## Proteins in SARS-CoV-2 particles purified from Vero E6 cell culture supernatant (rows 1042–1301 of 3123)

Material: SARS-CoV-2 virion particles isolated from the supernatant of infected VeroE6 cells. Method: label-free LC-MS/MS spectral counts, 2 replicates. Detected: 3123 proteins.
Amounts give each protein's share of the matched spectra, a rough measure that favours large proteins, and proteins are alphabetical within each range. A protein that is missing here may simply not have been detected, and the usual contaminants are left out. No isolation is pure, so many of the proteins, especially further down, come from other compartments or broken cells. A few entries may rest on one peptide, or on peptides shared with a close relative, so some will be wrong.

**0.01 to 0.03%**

| id | protein name |
| --- | --- |
| XP_007958237.1 | PREDICTED high affinity cationic amino acid transporter 1 |
| XP_007958549.1 | PREDICTED plastin-2 |
| XP_007959413.1 | PREDICTED dynein heavy chain 5, axonemal isoform X1 |
| XP_007959524.1 | PREDICTED ribosome biogenesis protein BRX1 homolog |
| XP_007959672.1 | PREDICTED succinyl-CoA3-ketoacid coenzyme A transferase 1, mitochondrial |
| XP_007959728.1 | PREDICTED succinate dehydrogenase [ubiquinone] flavoprotein subunit, mitochondrial |
| XP_007961206.1 | PREDICTED protein transport protein Sec24C isoform X1 |
| XP_007961413.1 | PREDICTED hexokinase-1 isoform X3 |
| XP_007961416.1 | PREDICTED putative hexokinase HKDC1 isoform X1 |
| XP_007961908.1 | PREDICTED band 4.1-like protein 1 isoform X1 |
| XP_007962118.1 | PREDICTED bifunctional protein NCOAT isoform X1 |
| XP_007962230.1 | PREDICTED glutathione S-transferase omega-1 |
| XP_007962437.1 | PREDICTED G protein-coupled receptor kinase 5 isoform X1 |
| XP_007962442.1 | PREDICTED nucleolysin TIAR isoform X1 |
| XP_007963169.1 | PREDICTED pre-mRNA-processing factor 40 homolog A isoform X2 |
| XP_007963939.1 | PREDICTED 10 kDa heat shock protein, mitochondrial isoform X4 |
| XP_007964016.1 | PREDICTED CASP8 and FADD-like apoptosis regulator isoform X1 |
| XP_007964559.1 | PREDICTED tubulin alpha-4A chain isoform X1 |
| XP_007964645.1 | PREDICTED glia-derived nexin isoform X1 |
| XP_007964653.1 | PREDICTED dedicator of cytokinesis protein 10 isoform X1 |
| XP_007965444.1 | PREDICTED tetraspanin-9 isoform X1 |
| XP_007965617.1 | PREDICTED gamma-enolase |
| XP_007965639.1 | PREDICTED ribosomal RNA small subunit methyltransferase NEP1 |
| XP_007966813.1 | PREDICTED sialic acid synthase |
| XP_007966845.1 | PREDICTED nuclear cap-binding protein subunit 1 isoform X1 |
| XP_007967730.1 | PREDICTED pyridoxal kinase isoform X1 |
| XP_007968520.1 | PREDICTED nucleolysin TIA-1 isoform p40 isoform X1 |
| XP_007968525.1 | PREDICTED uncharacterized protein C2orf42 homolog isoform X1 |
| XP_007968976.1 | PREDICTED leucine-rich PPR motif-containing protein, mitochondrial |
| XP_007969271.1 | PREDICTED ribokinase isoform X1 |
| XP_007969275.1 | PREDICTED BRCA1-A complex subunit BRE isoform X1 |
| XP_007969551.1 | PREDICTED rho-related GTP-binding protein RhoB |
| XP_007970407.1 | PREDICTED protein kinase C iota type |
| XP_007971254.1 | PREDICTED choline transporter-like protein 4 isoform X1 |
| XP_007971539.1 | PREDICTED zinc finger protein with KRAB and SCAN domains 3 isoform X1 |
| XP_007971775.1 | PREDICTED Bardet-Biedl syndrome 1 protein isoform X1 |
| XP_007971906.1 | PREDICTED transmembrane protein 14C |
| XP_007972065.1 | PREDICTED exocyst complex component 2 isoform X2 |
| XP_007972116.1 | PREDICTED uncharacterized protein LOC103222374 |
| XP_007972118.1 | PREDICTED 40S ribosomal protein S23-like |
| XP_007972271.1 | PREDICTED splicing regulatory glutamine\lysine-rich protein 1 isoform X1 |
| XP_007972884.1 | PREDICTED piezo-type mechanosensitive ion channel component 2 isoform X1 |
| XP_007973131.1 | PREDICTED apoptosis-inducing factor 3 isoform X1 |
| XP_007973190.1 | PREDICTED ran-specific GTPase-activating protein isoform X1 |
| XP_007973375.1 | PREDICTED small nuclear ribonucleoprotein Sm D3 |
| XP_007974270.1 | PREDICTED fibulin-1 isoform X2 |
| XP_007974520.1 | PREDICTED adenylosuccinate lyase |
| XP_007974986.1 | PREDICTED ragulator complex protein LAMTOR2 |
| XP_007975619.1 | PREDICTED immunoglobulin superfamily member 3 isoform X1 |
| XP_007975767.1 | PREDICTED ras-related protein Rap-1A |
| XP_007976407.1 | PREDICTED far upstream element-binding protein 1 isoform X1 |
| XP_007976506.1 | PREDICTED serine\arginine-rich splicing factor 11 isoform X1 |
| XP_007976533.1 | PREDICTED protein wntless homolog isoform X4 |
| XP_007976926.1 | PREDICTED cytochrome c oxidase assembly factor 7 |
| XP_007976952.1 | PREDICTED transcription factor BTF3 homolog 4 isoform X1 |
| XP_007977803.1 | PREDICTED KH domain-containing, RNA-binding, signal transduction-associated protein 1 |
| XP_007978766.1 | PREDICTED serine\threonine-protein kinase mTOR isoform X1 |
| XP_007979072.1 | PREDICTED PR domain zinc finger protein 16 isoform X7 |
| XP_007979548.1 | PREDICTED uridine phosphorylase 1 isoform X1 |
| XP_007980087.1 | PREDICTED hyccin isoform X1 |
| XP_007980198.1 | PREDICTED sorting nexin-32 isoform X1 |
| XP_007980344.1 | PREDICTED sterile alpha motif domain-containing protein 9-like |
| XP_007980454.1 | PREDICTED sorcin isoform X1 |
| XP_007980584.1 | PREDICTED tyrosine-protein phosphatase non-receptor type 12 isoform X1 |
| XP_007980861.1 | PREDICTED testin isoform X1 |
| XP_007981637.1 | PREDICTED GTPase IMAP family member 5 isoform X1 |
| XP_007981810.1 | PREDICTED ubiquitin-protein ligase E3C isoform X1 |
| XP_007982180.1 | PREDICTED heat shock protein 75 kDa, mitochondrial |
| XP_007982335.1 | PREDICTED solute carrier family 26 member 6 isoform X1 |
| XP_007982437.1 | PREDICTED mannose-1-phosphate guanyltransferase beta isoform X1 |
| XP_007982672.1 | PREDICTED WD repeat-containing protein 82 |
| XP_007982703.1 | PREDICTED guanine nucleotide-binding protein-like 3 |
| XP_007982928.1 | PREDICTED 2',5'-phosphodiesterase 12 |
| XP_007982978.1 | PREDICTED pyruvate dehydrogenase E1 component subunit beta, mitochondrial |
| XP_007982984.1 | PREDICTED protein FAM107A isoform X1 |
| XP_007983481.1 | PREDICTED nuclear pore membrane glycoprotein 210 |
| XP_007983513.1 | PREDICTED sodium- and chloride-dependent taurine transporter isoform X1 |
| XP_007983704.1 | PREDICTED coiled-coil domain-containing protein 37 isoform X1 |
| XP_007984284.1 | PREDICTED oxygen-dependent coproporphyrinogen-III oxidase, mitochondrial |
| XP_007984660.1 | PREDICTED signal recognition particle 54 kDa protein |
| XP_007984881.1 | PREDICTED UPF0568 protein C14orf166 homolog |
| XP_007984900.1 | PREDICTED glucosamine 6-phosphate N-acetyltransferase |
| XP_007984945.1 | PREDICTED kinectin isoform X1 |
| XP_007985157.1 | PREDICTED heat shock-related 70 kDa protein 2 |
| XP_007985573.1 | PREDICTED CLOCK-interacting pacemaker |
| XP_007986178.1 | PREDICTED inverted formin-2 isoform X1 |
| XP_007986245.1 | PREDICTED cysteine-rich protein 2 isoform X1 |
| XP_007986541.1 | PREDICTED calpain-2 catalytic subunit isoform X3 |
| XP_007986647.1 | PREDICTED centromere protein F |
| XP_007986994.1 | PREDICTED phosphatidylinositol 4-phosphate 3-kinase C2 domain-containing subunit beta isoform X1 |
| XP_007987216.1 | PREDICTED 60S ribosomal protein L10-like |
| XP_007987408.1 | PREDICTED ral guanine nucleotide dissociation stimulator-like 1 isoform X2 |
| XP_007987410.1 | PREDICTED actin-related protein 2\3 complex subunit 5 |
| XP_007987770.1 | PREDICTED LOW QUALITY PROTEIN coagulation factor V |
| XP_007987989.1 | PREDICTED translin-associated protein X |
| XP_007988193.1 | PREDICTED adenylosuccinate synthetase isozyme 2 |
| XP_007988348.1 | PREDICTED lamin-B receptor |
| XP_007988586.1 | PREDICTED isocitrate dehydrogenase |
| XP_007988776.1 | PREDICTED U2 small nuclear ribonucleoprotein A' |
| XP_007989448.1 | PREDICTED ribosomal protein S6 kinase alpha-3 isoform X1 |
| XP_007989474.1 | PREDICTED spermine synthase isoform X2 |
| XP_007989521.1 | PREDICTED melanoma-associated antigen B6-like |
| XP_007989785.1 | PREDICTED putative RNA-binding protein 3 |
| XP_007990428.1 | PREDICTED synaptotagmin-like protein 4 |
| XP_007991311.1 | PREDICTED host cell factor 1 isoform X1 |
| XP_007991405.1 | PREDICTED prefoldin subunit 3 |
| XP_007991481.1 | PREDICTED uncharacterized protein LOC103232965 |
| XP_007991734.1 | PREDICTED aspartate aminotransferase, mitochondrial |
| XP_007991985.1 | PREDICTED NAD(P)H dehydrogenase [quinone] 1 |
| XP_007992796.1 | PREDICTED DAZ-associated protein 1 isoform X1 |
| XP_007993482.1 | PREDICTED ras-related protein Rab-3D |
| XP_007993540.1 | PREDICTED 60S acidic ribosomal protein P2 |
| XP_007993609.1 | PREDICTED ATPase ASNA1 |
| XP_007993674.1 | PREDICTED methylthioribose-1-phosphate isomerase isoform X1 |
| XP_007993783.1 | PREDICTED CD151 antigen isoform X1 |
| XP_007993918.1 | PREDICTED 6-phosphogluconolactonase isoform X1 |
| XP_007995033.1 | PREDICTED flavin reductase (NADPH) isoform X1 |
| XP_007995416.1 | PREDICTED vasodilator-stimulated phosphoprotein isoform X1 |
| XP_007995433.1 | PREDICTED small nuclear ribonucleoprotein Sm D2 |
| XP_007996700.1 | PREDICTED SUMO-activating enzyme subunit 1 |
| XP_007996718.1 | PREDICTED AP-2 complex subunit alpha-1 |
| XP_007996719.1 | PREDICTED myosin-14 |
| XP_007997285.1 | PREDICTED COP9 signalosome complex subunit 4 isoform X1 |
| XP_007997771.1 | PREDICTED ankyrin-2 isoform X1 |
| XP_007998120.1 | PREDICTED cytoskeleton-associated protein 5 isoform X1 |
| XP_007999352.1 | PREDICTED high mobility group protein B1 |
| XP_007999371.1 | PREDICTED ribonuclease UK114 |
| XP_007999381.1 | PREDICTED apoptosis inhibitor 5 |
| XP_007999673.1 | PREDICTED protein FAM91A1 isoform X1 |
| XP_008000079.1 | PREDICTED maestro heat-like repeat-containing protein family member 1 isoform X1 |
| XP_008000481.1 | PREDICTED selenide, water dikinase 1 isoform X1 |
| XP_008001131.1 | PREDICTED twinfilin-1 isoform X1 |
| XP_008001493.1 | PREDICTED LOW QUALITY PROTEIN putative fidgetin-like protein 2 |
| XP_008001795.1 | PREDICTED kinesin-like protein KIF18A |
| XP_008002016.1 | PREDICTED phosphatidylinositol 5-phosphate 4-kinase type-2 gamma isoform X1 |
| XP_008002498.1 | PREDICTED leukotriene A-4 hydrolase isoform X1 |
| XP_008002528.1 | PREDICTED thymopoietin isoform X2 |
| XP_008003328.1 | PREDICTED V-type proton ATPase 116 kDa subunit a isoform 2 |
| XP_008003554.1 | PREDICTED vacuolar protein sorting-associated protein 29-like |
| XP_008003588.1 | PREDICTED serine\threonine-protein phosphatase PP1-gamma catalytic subunit |
| XP_008003759.1 | PREDICTED 14 kDa phosphohistidine phosphatase isoform X1 |
| XP_008003768.1 | PREDICTED rab-like protein 6 isoform X2 |
| XP_008004578.1 | PREDICTED sentrin-specific protease 6 isoform X5 |
| XP_008004725.1 | PREDICTED LOW QUALITY PROTEIN alpha-parvin |
| XP_008005314.1 | PREDICTED ethylmalonyl-CoA decarboxylase isoform X1 |
| XP_008005602.1 | PREDICTED sorting nexin-3 |
| XP_008005853.1 | PREDICTED dimethyladenosine transferase 1, mitochondrial |
| XP_008005884.1 | PREDICTED synaptojanin-2 isoform X1 |
| XP_008006087.1 | PREDICTED constitutive coactivator of peroxisome proliferator-activated receptor gamma isoform X1 |
| XP_008006389.1 | PREDICTED 60S ribosomal protein L31 |
| XP_008007310.1 | PREDICTED copine-4 isoform X1 |
| XP_008007941.1 | PREDICTED LOW QUALITY PROTEIN glyoxalase domain-containing protein 4 |
| XP_008008096.1 | PREDICTED ankyrin repeat and FYVE domain-containing protein 1 isoform X1 |
| XP_008008144.1 | PREDICTED proteasome subunit beta type-6 isoform X1 |
| XP_008008581.1 | PREDICTED dynein heavy chain 9, axonemal isoform X1 |
| XP_008008783.1 | PREDICTED LOW QUALITY PROTEIN phosphoribosyl pyrophosphate synthase-associated protein 2 |
| XP_008008903.1 | PREDICTED COP9 signalosome complex subunit 3 |
| XP_008009656.1 | PREDICTED luc7-like protein 3 isoform X1 |
| XP_008010705.1 | PREDICTED dual specificity protein phosphatase 3 |
| XP_008010889.1 | PREDICTED junction plakoglobin |
| XP_008011229.1 | PREDICTED insulin-like growth factor 2 mRNA-binding protein 1 isoform X1 |
| XP_008011509.1 | PREDICTED L-xylulose reductase |
| XP_008011510.1 | PREDICTED COP9 signalosome complex subunit 1 isoform X1 |
| XP_008012848.1 | PREDICTED transcriptional activator protein Pur-alpha isoform X1 |
| XP_008013676.1 | PREDICTED heterogeneous nuclear ribonucleoprotein A\B-like |
| XP_008014052.1 | PREDICTED secretory carrier-associated membrane protein 2 isoform X2 |
| XP_008014582.1 | PREDICTED NMDA receptor-regulated protein 2 isoform X1 |
| XP_008014703.1 | PREDICTED E3 ubiquitin-protein ligase NEDD4 isoform X3 |
| XP_008014756.1 | PREDICTED unconventional myosin-Va isoform X1 |
| XP_008015668.1 | PREDICTED probable phospholipid-transporting ATPase VD isoform X1 |
| XP_008015992.1 | PREDICTED protein-glutamine gamma-glutamyltransferase 2 |
| XP_008016472.1 | PREDICTED ribosome maturation protein SBDS |
| XP_008016561.1 | PREDICTED LOW QUALITY PROTEIN long-chain-fatty-acid--CoA ligase 4-like |
| XP_008016784.1 | PREDICTED COP9 signalosome complex subunit 6 |
| XP_008016898.1 | PREDICTED aminoacyl tRNA synthase complex-interacting multifunctional protein 2 isoform X1 |
| XP_008017156.1 | PREDICTED caspase recruitment domain-containing protein 11 |
| XP_008017375.1 | PREDICTED receptor-type tyrosine-protein phosphatase alpha isoform X9 |
| XP_008017402.1 | PREDICTED histone H2A type 2-B |
| XP_008017602.1 | PREDICTED uncharacterized protein KIAA1210 homolog isoform X1 |
| XP_008017731.1 | PREDICTED plastin-3-like |
| XP_008017851.1 | PREDICTED ADP\ATP translocase 3 |
| XP_008018124.1 | PREDICTED olfactory receptor 51F2-like |
| XP_008018910.1 | PREDICTED microtubule-associated protein RP\EB family member 1 isoform X1 |
| XP_008018962.1 | PREDICTED peptidyl-prolyl cis-trans isomerase FKBP3 |

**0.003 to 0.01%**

| id | name |
| --- | --- |
| CZT87564.1 | MHC class 1 protein |
| CZT87599.1 | MHC class 1 protein |
| NP_001279005.2 | DNA dC-_dU-editing enzyme APOBEC-3G |
| NP_001316847.1 | hemoglobin subunit beta |
| XP_007958800.1 | PREDICTED E3 ubiquitin-protein ligase MYCBP2 isoform X1 |
| XP_007961142.1 | PREDICTED adenosine kinase isoform X1 |
| XP_007961203.1 | PREDICTED bifunctional heparan sulfate N-deacetylase\N-sulfotransferase 2 isoform X1 |
| XP_007961460.1 | PREDICTED phenazine biosynthesis-like domain-containing protein isoform X1 |
| XP_007961542.1 | PREDICTED cyclin-dependent kinase 1 |
| XP_007961940.1 | PREDICTED RRP12-like protein |
| XP_007962058.1 | PREDICTED protein FAM178A isoform X1 |
| XP_007963149.1 | PREDICTED nebulin |
| XP_007963550.1 | PREDICTED histone acetyltransferase type B catalytic subunit |
| XP_007963993.1 | PREDICTED putative GTP cyclohydrolase 1 type 2 NIF3L1 isoform X1 |
| XP_007965530.1 | PREDICTED vesicle-associated membrane protein 1 |
| XP_007966175.1 | PREDICTED ras association domain-containing protein 8 |
| XP_007968514.1 | PREDICTED small nuclear ribonucleoprotein G isoform X4 |
| XP_007968777.1 | PREDICTED translation initiation factor IF-2, mitochondrial isoform X1 |
| XP_007969217.1 | PREDICTED protein MEMO1 |
| XP_007969325.1 | PREDICTED translation initiation factor eIF-2B subunit delta isoform X1 |
| XP_007969858.1 | PREDICTED low molecular weight phosphotyrosine protein phosphatase isoform X1 |
| XP_007970822.1 | PREDICTED superkiller viralicidic activity 2-like 2 |
| XP_007972240.1 | PREDICTED unconventional myosin-Vb isoform X1 |
| XP_007972851.1 | PREDICTED serine\threonine-protein phosphatase 4 regulatory subunit 1 isoform X1 |
| XP_007973244.1 | PREDICTED tricarboxylate transport protein, mitochondrial isoform X1 |
| XP_007974495.1 | PREDICTED synapsin-1-like |
| XP_007974496.1 | PREDICTED peptidyl-prolyl cis-trans isomerase-like 2 |
| XP_007975148.1 | PREDICTED double-stranded RNA-specific adenosine deaminase isoform X1 |
| XP_007976504.1 | PREDICTED leucine-rich repeat-containing protein 40 isoform X1 |
| XP_007980039.1 | PREDICTED oxysterol-binding protein-related protein 3 isoform X1 |
| XP_007980527.1 | PREDICTED protein piccolo isoform X1 |
| XP_007980753.1 | PREDICTED dihydrolipoyl dehydrogenase, mitochondrial |
| XP_007980784.1 | PREDICTED enoyl-CoA delta isomerase 1, mitochondrial |
| XP_007983130.1 | PREDICTED PRA1 family protein 3 |
| XP_007986638.1 | PREDICTED usherin |
| XP_007989004.1 | PREDICTED proteasome subunit beta type-5 isoform X1 |
| XP_007991192.1 | PREDICTED cyclic nucleotide-gated olfactory channel |
| XP_007991317.1 | PREDICTED methyl-CpG-binding protein 2 isoform X1 |
| XP_007991777.1 | PREDICTED cytoplasmic dynein 1 light intermediate chain 2 |
| XP_007993390.1 | PREDICTED eukaryotic translation initiation factor 3 subunit G |
| XP_007993980.1 | PREDICTED U6 snRNA-associated Sm-like protein LSm4 |
| XP_007994440.1 | PREDICTED LOW QUALITY PROTEIN 40S ribosomal protein S4-like |
| XP_007994724.1 | PREDICTED tetraspanin-4 isoform X1 |
| XP_007995750.1 | PREDICTED aldehyde dehydrogenase family 16 member A1 |
| XP_007996348.1 | PREDICTED 60S ribosomal protein L28 |
| XP_007996741.1 | PREDICTED zinc finger imprinted 3 |
| XP_007997808.1 | PREDICTED calcium\calmodulin-dependent protein kinase type II subunit delta isoform X1 |
| XP_007998557.1 | PREDICTED PHD finger protein 21A isoform X1 |
| XP_007998990.1 | PREDICTED brefeldin A-inhibited guanine nucleotide-exchange protein 1 isoform X1 |
| XP_008000667.1 | PREDICTED CD59 glycoprotein isoform X1 |
| XP_008000824.1 | PREDICTED ras-related protein Rab-18 isoform X1 |
| XP_008000945.1 | PREDICTED neuropilin-1 isoform X1 |
| XP_008001281.1 | PREDICTED coiled-coil domain-containing protein 65 |
| XP_008001413.1 | PREDICTED disco-interacting protein 2 homolog B isoform X1 |
| XP_008001669.1 | PREDICTED calcium-binding and coiled-coil domain-containing protein 1 isoform X1 |
| XP_008001807.1 | PREDICTED RNA-binding protein with serine-rich domain 1-like isoform X1 |
| XP_008003323.1 | PREDICTED translation initiation factor eIF-2B subunit alpha |
| XP_008003340.1 | PREDICTED dynein heavy chain 10, axonemal isoform X1 |
| XP_008005396.1 | PREDICTED CD81 antigen isoform X1 |
| XP_008005646.1 | PREDICTED absent in melanoma 1 protein isoform X1 |
| XP_008007506.1 | PREDICTED sodium bicarbonate cotransporter 3 isoform X1 |
| XP_008007980.1 | PREDICTED putative uncharacterized protein FLJ22184 |
| XP_008008213.1 | PREDICTED nuclear pore complex protein Nup88 isoform X1 |
| XP_008009520.1 | PREDICTED myeloperoxidase |
| XP_008009706.1 | PREDICTED leucine-rich repeat-containing protein 59 |
| XP_008009953.1 | PREDICTED lethal(2) giant larvae protein homolog 2 isoform X1 |
| XP_008011402.1 | PREDICTED brain-specific angiogenesis inhibitor 1-associated protein 2 isoform X1 |
| XP_008012097.1 | PREDICTED collagen and calcium-binding EGF domain-containing protein 1 isoform X1 |
| XP_008013794.1 | PREDICTED alpha-aminoadipic semialdehyde dehydrogenase |
| XP_008014525.1 | PREDICTED ubiquitin carboxyl-terminal hydrolase 3 isoform X1 |
| XP_008016253.1 | PREDICTED huntingtin |
| XP_008016445.1 | PREDICTED argininosuccinate lyase |
| XP_008017040.1 | PREDICTED protein tweety homolog 3 isoform X1 |
| XP_008017706.1 | PREDICTED plastin-3 |
| XP_008018984.1 | PREDICTED rho GTPase-activating protein 20 isoform X1 |
| XP_008019412.1 | PREDICTED RNA-binding protein Raly isoform X1 |